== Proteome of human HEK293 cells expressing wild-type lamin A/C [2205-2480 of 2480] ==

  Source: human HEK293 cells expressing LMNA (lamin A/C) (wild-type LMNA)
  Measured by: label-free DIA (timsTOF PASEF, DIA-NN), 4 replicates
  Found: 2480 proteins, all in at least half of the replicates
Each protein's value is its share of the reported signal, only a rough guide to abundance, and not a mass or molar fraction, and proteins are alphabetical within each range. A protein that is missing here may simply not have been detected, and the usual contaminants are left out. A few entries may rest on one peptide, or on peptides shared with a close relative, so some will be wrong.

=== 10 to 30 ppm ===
AARSD1 (Alanyl-tRNA editing protein Aarsd1) [Q9BTE6]; ABCB6 (ATP-binding cassette sub-family B member 6) [Q9NP58]; ABCE1 (ATP-binding cassette sub-family E member 1) [P61221]; ABI2 (Abl interactor 2) [Q9NYB9]; ACOX1 (Peroxisomal acyl-coenzyme A oxidase 1) [Q15067]; ACYP1 (Acylphosphatase-1) [P07311]; ADNP (Activity-dependent neuroprotector homeobox protein) [Q9H2P0]; ALDOC (Fructose-bisphosphate aldolase C) [P09972]; ANXA11 (Annexin A11) [P50995]; AP3S1 (AP-3 complex subunit sigma-1) [Q92572]; APMAP (Adipocyte plasma membrane-associated protein) [Q9HDC9]; ARF4 (ADP-ribosylation factor 4) [P18085]; ARG2 (Arginase-2, mitochondrial) [P78540]; ARL1 (ADP-ribosylation factor-like protein 1) [P40616]; ASAH1 (Acid ceramidase) [Q13510]; ATP5F1C (ATP synthase F(1) complex subunit gamma, mitochondrial) [P36542]; ATP5MF (ATP synthase F(0) complex subunit f, mitochondrial) [P56134]; C4orf46 (Renal cancer differentiation gene 1 protein) [Q504U0]; CAB39L (Calcium-binding protein 39-like) [Q9H9S4]; CDK5 (Cyclin-dependent kinase 5) [Q00535]; CDKN2AIP (CDKN2A-interacting protein) [Q9NXV6]; CHORDC1 (Cysteine and histidine-rich domain-containing protein 1) [Q9UHD1]; CIZ1 (Cip1-interacting zinc finger protein) [Q9ULV3]; CMBL (Carboxymethylenebutenolidase homolog) [Q96DG6]; COIL (Coilin) [P38432]; COX7A2 (Cytochrome c oxidase subunit 7A2, mitochondrial) [P14406]; CSTF3 (Cleavage stimulation factor subunit 3) [Q12996]; CTDP1 (RNA polymerase II subunit A C-terminal domain phosphatase) [Q9Y5B0]; DDX23 (Probable ATP-dependent RNA helicase DDX23) [Q9BUQ8]; DDX39A (ATP-dependent RNA helicase DDX39A) [O00148].
DDX47 (Probable ATP-dependent RNA helicase DDX47) [Q9H0S4]; DGCR8 (Microprocessor complex subunit DGCR8) [Q8WYQ5]; DHX30 (ATP-dependent RNA helicase DHX30) [Q7L2E3]; DIMT1 (Dimethyladenosine transferase) [Q9UNQ2]; DNAJA3 (DnaJ homolog subfamily A member 3, mitochondrial) [Q96EY1]; DYNLL1 (Dynein light chain 1, cytoplasmic) [P63167]; DYNLT1 (Dynein light chain Tctex-type 1) [P63172]; ECPAS (Proteasome adapter and scaffold protein ECM29) [Q5VYK3]; EIF2A (Eukaryotic translation initiation factor 2A) [Q9BY44]; ENTR1 (Endosome-associated-trafficking regulator 1) [Q96C92]; EPN2 (Epsin-2) [O95208]; EXOSC8 (Exosome complex component RRP43) [Q96B26]; EYA4 (Protein phosphatase EYA4) [O95677]; FAM120A (Constitutive coactivator of PPAR-gamma-like protein 1) [Q9NZB2]; FAM98A (Protein FAM98A) [Q8NCA5]; FKBP15 (FK506-binding protein 15) [Q5T1M5]; FKBP8 (Peptidyl-prolyl cis-trans isomerase FKBP8) [Q14318]; FLNC (Filamin-C) [Q14315]; FOXK1 (Forkhead box protein K1) [P85037]; FRG1 (Protein FRG1) [Q14331]; FSAF1 (40S small subunit processome assembly factor 1) [Q8NDD1]; FYCO1 (FYVE and coiled-coil domain-containing protein 1) [Q9BQS8]; GALE (UDP-glucose 4-epimerase) [Q14376]; GARS1 (Glycine--tRNA ligase) [P41250]; GFM1 (Elongation factor G, mitochondrial) [Q96RP9]; GFPT1 (Glutamine--fructose-6-phosphate aminotransferase [isomerizing] 1) [Q06210]; GLIPR2 (Golgi-associated plant pathogenesis-related protein 1) [Q9H4G4]; GMEB1 (Glucocorticoid modulatory element-binding protein 1) [Q9Y692]; HBS1L (HBS1-like protein) [Q9Y450]; HMGA1 (High mobility group protein HMG-I/HMG-Y) [P17096].
HSPBP1 (Hsp70-binding protein 1) [Q9NZL4]; IMP3 (U3 small nucleolar ribonucleoprotein protein IMP3) [Q9NV31]; IMPA1 (Inositol monophosphatase 1) [P29218]; INSR (Insulin receptor) [P06213]; IPO7 (Importin-7) [O95373]; KIF2A (Kinesin-like protein KIF2A) [O00139]; KIF2C (Kinesin-like protein KIF2C) [Q99661]; KLC3 (Kinesin light chain 3) [Q6P597]; KRI1 (Protein KRI1 homolog) [Q8N9T8]; KYAT3 (Kynurenine--oxoglutarate transaminase 3) [Q6YP21]; LMAN1 (Protein ERGIC-53) [P49257]; LUC7L3 (Luc7-like protein 3) [O95232]; MAGEB2 (Melanoma-associated antigen B2) [O15479]; MAK16 (Protein MAK16 homolog) [Q9BXY0]; MAP2K2 (Dual specificity mitogen-activated protein kinase kinase 2) [P36507]; MAP3K7 (Mitogen-activated protein kinase kinase kinase 7) [O43318]; MAP7D3 (MAP7 domain-containing protein 3) [Q8IWC1]; MAP9 (Microtubule-associated protein 9) [Q49MG5]; MBD2 (Methyl-CpG-binding domain protein 2) [Q9UBB5]; MED20 (Mediator of RNA polymerase II transcription subunit 20) [Q9H944]; MIER3 (Mesoderm induction early response protein 3) [Q7Z3K6]; MMUT (Methylmalonyl-CoA mutase, mitochondrial) [P22033]; MRPL28 (Large ribosomal subunit protein bL28m) [Q13084]; MSH6 (DNA mismatch repair protein Msh6) [P52701]; MTA1/MTA3 (Metastasis-associated protein MTA1) [Q13330]; MTAP (S-methyl-5'-thioadenosine phosphorylase) [Q13126]; MTHFD2 (Bifunctional methylenetetrahydrofolate dehydrogenase/cyclohydrolase, mitochondrial) [P13995]; MXRA7 (Matrix-remodeling-associated protein 7) [P84157]; MYBBP1A (Myb-binding protein 1A) [Q9BQG0]; MYL2 (Myosin regulatory light chain 2, ventricular/cardiac muscle isoform) [P10916].
MYLK3/MYLK4/MYLK2 (Myosin light chain kinase 3) [Q32MK0]; MYO6 (Unconventional myosin-VI) [Q9UM54]; NAA25 (N-alpha-acetyltransferase 25, NatB auxiliary subunit) [Q14CX7]; NADK2 (NAD kinase 2, mitochondrial) [Q4G0N4]; NBR1 (Next to BRCA1 gene 1 protein) [Q14596]; NCOA5 (Nuclear receptor coactivator 5) [Q9HCD5]; NDRG3 (Protein NDRG3) [Q9UGV2]; NDUFS7 (NADH dehydrogenase [ubiquinone] iron-sulfur protein 7, mitochondrial) [O75251]; NDUFS8 (NADH dehydrogenase [ubiquinone] iron-sulfur protein 8, mitochondrial) [O00217]; NHERF2 (Na(+)/H(+) exchange regulatory cofactor NHE-RF2) [Q15599]; NIT2 (Omega-amidase NIT2) [Q9NQR4]; NKAPD1 (Uncharacterized protein NKAPD1) [Q6ZUT1]; NRDC (Nardilysin) [O43847]; NUP155 (Nuclear pore complex protein Nup155) [O75694]; OGDH (2-oxoglutarate dehydrogenase complex component E1) [Q02218]; OSTF1 (Osteoclast-stimulating factor 1) [Q92882]; OXCT1 (Succinyl-CoA:3-ketoacid coenzyme A transferase 1, mitochondrial) [P55809]; OXSR1 (Serine/threonine-protein kinase OSR1) [O95747]; PDCD4 (Programmed cell death protein 4) [Q53EL6]; PDE12 (2',5'-phosphodiesterase 12) [Q6L8Q7]; PES1 (Pescadillo homolog) [O00541]; PGAM5 (Serine/threonine-protein phosphatase PGAM5, mitochondrial) [Q96HS1]; PGM3 (Phosphoacetylglucosamine mutase) [O95394]; PHF6 (PHD finger protein 6) [Q8IWS0]; PITPNA (Phosphatidylinositol transfer protein alpha isoform) [Q00169]; PKN2 (Serine/threonine-protein kinase N2) [Q16513]; POLDIP2 (Polymerase delta-interacting protein 2) [Q9Y2S7]; PPAT (Amidophosphoribosyltransferase) [Q06203]; PPME1 (Protein phosphatase methylesterase 1) [Q9Y570]; PPP2R2A (Serine/threonine-protein phosphatase 2A 55 kDa regulatory subunit B alpha isoform) [P63151].
PREP (Prolyl endopeptidase) [P48147]; PRMT1 (Protein arginine N-methyltransferase 1) [Q99873]; PRPF3 (U4/U6 small nuclear ribonucleoprotein Prp3) [O43395]; PSMA4 (Proteasome subunit alpha type-4) [P25789]; PSMC3IP (Homologous-pairing protein 2 homolog) [Q9P2W1]; PSMD3 (26S proteasome non-ATPase regulatory subunit 3) [O43242]; PTBP3 (Polypyrimidine tract-binding protein 3) [O95758]; RAB3IP (Rab-3A-interacting protein) [Q96QF0]; RAB6A (Ras-related protein Rab-6A) [P20340]; RAD50 (DNA repair protein RAD50) [Q92878]; RAE1 (mRNA export factor RAE1) [P78406]; ROCK1 (Rho-associated protein kinase 1) [Q13464]; RPAP3 (RNA polymerase II-associated protein 3) [Q9H6T3]; RPL37A (Large ribosomal subunit protein eL43) [P61513]; RPRD1A (Regulation of nuclear pre-mRNA domain-containing protein 1A) [Q96P16]; SEC22B (Vesicle-trafficking protein SEC22b) [O75396]; SERPINB1 (Leukocyte elastase inhibitor) [P30740]; SF3B6 (Splicing factor 3B subunit 6) [Q9Y3B4]; SLC25A3 (Solute carrier family 25 member 3) [Q00325]; SMARCA2 (SWI/SNF-related matrix-associated actin-dependent regulator of chromatin subfamily A member 2) [P51531]; SMC2 (Structural maintenance of chromosomes protein 2) [O95347]; SNF8 (Vacuolar-sorting protein SNF8) [Q96H20]; SNX18 (Sorting nexin-18) [Q96RF0]; SOD2 (Superoxide dismutase [Mn], mitochondrial) [P04179]; SOX11 (Transcription factor SOX-11) [P35716]; SPAG5 (Sperm-associated antigen 5) [Q96R06]; SPEN (Msx2-interacting protein) [Q96T58]; SUPT6H (Transcription elongation factor SPT6) [Q7KZ85]; SUPV3L1 (ATP-dependent RNA helicase SUPV3L1, mitochondrial) [Q8IYB8]; SVBP (Small vasohibin-binding protein) [Q8N300].
SYMPK (Symplekin) [Q92797]; TACC2 (Transforming acidic coiled-coil-containing protein 2) [O95359]; TAF4 (Transcription initiation factor TFIID subunit 4) [O00268]; TMA16 (Translation machinery-associated protein 16) [Q96EY4]; TMEM263 (Transmembrane protein 263) [Q8WUH6]; TTLL12 (Tubulin--tyrosine ligase-like protein 12) [Q14166]; TXNDC9 (Thioredoxin domain-containing protein 9) [O14530]; TYMS (Thymidylate synthase) [P04818]; UAP1 (UDP-N-acetylhexosamine pyrophosphorylase) [Q16222]; UBE2D2 (Ubiquitin-conjugating enzyme E2 D2) [P62837]; UBE2G1 (Ubiquitin-conjugating enzyme E2 G1) [P62253]; UBE2I (SUMO-conjugating enzyme UBC9) [P63279]; UCHL5 (Ubiquitin carboxyl-terminal hydrolase isozyme L5) [Q9Y5K5]; UHRF1 (E3 ubiquitin-protein ligase UHRF1) [Q96T88]; UPF3B (Regulator of nonsense transcripts 3B) [Q9BZI7]; UQCRC2 (Cytochrome b-c1 complex subunit 2, mitochondrial) [P22695]; USP34 (Ubiquitin carboxyl-terminal hydrolase 34) [Q70CQ2]; VASP (Vasodilator-stimulated phosphoprotein) [P50552]; VPS35 (Vacuolar protein sorting-associated protein 35) [Q96QK1]; WASHC2C (WASH complex subunit 2C) [Q9Y4E1]; WDR3 (WD repeat-containing protein 3) [Q9UNX4]; XPO5 (Exportin-5) [Q9HAV4]; YIPF5 (Protein YIPF5) [Q969M3]; YTHDF3 (YTH domain-containing family protein 3) [Q7Z739]; ZNF358 (Zinc finger protein 358) [Q9NW07].

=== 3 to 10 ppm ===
ABCF3 (ATP-binding cassette sub-family F member 3) [Q9NUQ8]; ABHD10 (Palmitoyl-protein thioesterase ABHD10, mitochondrial) [Q9NUJ1]; ADH5 (Alcohol dehydrogenase class-3) [P11766]; ADI1 (Acireductone dioxygenase) [Q9BV57]; AIMP2 (Aminoacyl tRNA synthase complex-interacting multifunctional protein 2) [Q13155]; ALDH1B1 (Aldehyde dehydrogenase X, mitochondrial) [P30837]; ARF3/ARF1 (ADP-ribosylation factor 3) [P61204]; ARL8A (ADP-ribosylation factor-like protein 8A) [Q96BM9]; ARPC4 (Actin-related protein 2/3 complex subunit 4) [P59998]; ATP6V0D1 (V-type proton ATPase subunit d 1) [P61421]; BCAT1 (Branched-chain-amino-acid aminotransferase, cytosolic) [P54687]; CACTIN (Splicing factor Cactin) [Q8WUQ7]; CBS (Cystathionine beta-synthase) [P35520]; CDC45 (Cell division control protein 45 homolog) [O75419]; CDK12 (Cyclin-dependent kinase 12) [Q9NYV4]; COPB2 (Coatomer subunit beta') [P35606]; CPOX (Oxygen-dependent coproporphyrinogen-III oxidase, mitochondrial) [P36551]; CPSF2 (Cleavage and polyadenylation specificity factor subunit 2) [Q9P2I0]; CPSF6 (Cleavage and polyadenylation specificity factor subunit 6) [Q16630]; CSNK2B (Casein kinase II subunit beta) [P67870]; DCAF7 (DDB1- and CUL4-associated factor 7) [P61962]; DDX18 (ATP-dependent RNA helicase DDX18) [Q9NVP1]; EDC3 (Enhancer of mRNA-decapping protein 3) [Q96F86]; EIF3L (Eukaryotic translation initiation factor 3 subunit L) [Q9Y262]; EXOSC5 (Exosome complex component RRP46) [Q9NQT4]; FABP3 (Fatty acid-binding protein, heart) [P05413]; FAM98B (Protein FAM98B) [Q52LJ0]; FBLL1 (RNA 2'-O-methyltransferase FBLL1) [A6NHQ2]; FLII (Protein flightless-1 homolog) [Q13045].
GBF1 (Golgi-specific brefeldin A-resistance guanine nucleotide exchange factor 1) [Q92538]; GPRIN3 (G protein-regulated inducer of neurite outgrowth 3) [Q6ZVF9]; GTF2F2 (General transcription factor IIF subunit 2) [P13984]; GTF3C5 (General transcription factor 3C polypeptide 5) [Q9Y5Q8]; HDAC1 (Histone deacetylase 1) [Q13547]; HEATR1 (HEAT repeat-containing protein 1) [Q9H583]; IARS2 (Isoleucine--tRNA ligase, mitochondrial) [Q9NSE4]; IFT20 (Intraflagellar transport protein 20 homolog) [Q8IY31]; INA (Alpha-internexin) [Q16352]; IPO9 (Importin-9) [Q96P70]; LAMB2 (Laminin subunit beta-2) [P55268]; LCOR (Ligand-dependent corepressor) [Q96JN0]; LRRC40 (Leucine-rich repeat-containing protein 40) [Q9H9A6]; METAP2 (Methionine aminopeptidase 2) [P50579]; MEX3B (RNA-binding protein MEX3B) [Q6ZN04]; MGST3 (Glutathione S-transferase 3, mitochondrial) [O14880]; MMTAG2 (Multiple myeloma tumor-associated protein 2) [Q9BU76]; MOB1B/MOB1A (MOB kinase activator 1B) [Q7L9L4]; MPP1 (55 kDa erythrocyte membrane protein) [Q00013]; MRPL20 (Large ribosomal subunit protein bL20m) [Q9BYC9]; NAT10 (RNA cytidine acetyltransferase) [Q9H0A0]; NDUFA10 (NADH dehydrogenase [ubiquinone] 1 alpha subcomplex subunit 10, mitochondrial) [O95299]; NFATC2IP (NFATC2-interacting protein) [Q8NCF5]; NUDT21 (Cleavage and polyadenylation specificity factor subunit 5) [O43809]; PDHA1 (Pyruvate dehydrogenase E1 component subunit alpha, somatic form, mitochondrial) [P08559]; PDLIM7 (PDZ and LIM domain protein 7) [Q9NR12]; PMPCA (Mitochondrial-processing peptidase subunit alpha) [Q10713]; POLR2E (DNA-directed RNA polymerases I, II, and III subunit RPABC1) [P19388]; PPFIA1 (Liprin-alpha-1) [Q13136].
PRC1 (Protein regulator of cytokinesis 1) [O43663]; PYCR3 (Pyrroline-5-carboxylate reductase 3) [Q53H96]; RABGAP1L/RABGAP1 (Rab GTPase-activating protein 1-like, isoform 10) [B7ZAP0]; RBM34 (RNA-binding protein 34) [P42696]; SCFD1 (Sec1 family domain-containing protein 1) [Q8WVM8]; SERPINF1 (Pigment epithelium-derived factor) [P36955]; SLC25A13 (Electrogenic aspartate/glutamate antiporter SLC25A13, mitochondrial) [Q9UJS0]; SSX1 (Protein SSX1) [Q16384]; TACO1 (Translational activator of cytochrome c oxidase 1) [Q9BSH4]; TFAP4 (Transcription factor AP-4) [Q01664]; TK1 (Thymidine kinase, cytosolic) [P04183]; TOMM40 (Mitochondrial import receptor subunit TOM40 homolog) [O96008]; TRIM33 (E3 ubiquitin-protein ligase TRIM33) [Q9UPN9]; TRIP13 (Pachytene checkpoint protein 2 homolog) [Q15645]; TRMT112 (Multifunctional methyltransferase subunit TRM112-like protein) [Q9UI30]; TXNRD1 (Thioredoxin reductase 1, cytoplasmic) [Q16881]; U2SURP (U2 snRNP-associated SURP motif-containing protein) [O15042]; UBE2E1 (Ubiquitin-conjugating enzyme E2 E1) [P51965]; UBE2S (Ubiquitin-conjugating enzyme E2 S) [Q16763]; UCK2 (Uridine-cytidine kinase 2) [Q9BZX2]; UQCC2 (Ubiquinol-cytochrome c reductase complex assembly factor 2) [Q9BRT2]; WASF2 (Actin-binding protein WASF2) [Q9Y6W5]; WDHD1 (WD repeat and HMG-box DNA-binding protein 1) [O75717]; XRN2 (5'-3' exoribonuclease 2) [Q9H0D6]; ZFR (Zinc finger RNA-binding protein) [Q96KR1].

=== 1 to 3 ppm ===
AP1G1 (AP-1 complex subunit gamma-1) [O43747]; CCDC22 (Coiled-coil domain-containing protein 22) [O60826]; CNOT1 (CCR4-NOT transcription complex subunit 1) [A5YKK6]; CYRIB (CYFIP-related Rac1 interactor B) [Q9NUQ9]; DBNDD1 (Dysbindin domain-containing protein 1) [Q9H9R9]; EHD1 (EH domain-containing protein 1) [Q9H4M9]; ELAC2 (Zinc phosphodiesterase ELAC protein 2) [Q9BQ52]; EXOSC2 (Exosome complex component RRP4) [Q13868]; FERMT3 (Fermitin family homolog 3) [Q86UX7]; GRHPR (Glyoxylate reductase/hydroxypyruvate reductase) [Q9UBQ7]; IRF2BPL (Probable E3 ubiquitin-protein ligase IRF2BPL) [Q9H1B7]; LARP4 (La-related protein 4) [Q71RC2]; PRKAR2A (cAMP-dependent protein kinase type II-alpha regulatory subunit) [P13861]; RER1 (Protein RER1) [O15258]; TBL2 (Transducin beta-like protein 2) [Q9Y4P3]; TGM2 (Protein-glutamine gamma-glutamyltransferase 2) [P21980]; WDR36 (WD repeat-containing protein 36) [Q8NI36]; ZW10 (Centromere/kinetochore protein zw10 homolog) [O43264].